# Gallus gallus INTS6L, VWFA domain-containing protein

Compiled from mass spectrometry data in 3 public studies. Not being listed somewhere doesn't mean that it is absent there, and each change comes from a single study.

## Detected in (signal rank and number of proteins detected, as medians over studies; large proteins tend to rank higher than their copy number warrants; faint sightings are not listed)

- bursa of Fabricius (Gallus gallus with Reticuloendotheliosis virus) — #3000 of 5600 (1 study)
- midbrain — #3800 of 5800 (1 study)

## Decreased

- day 6 vs day 1 of chondrogenic culture, in chondrogenic micromass cultures from chicken embryonic limb bud chondroprogenitor cells: 3.9x (n=3)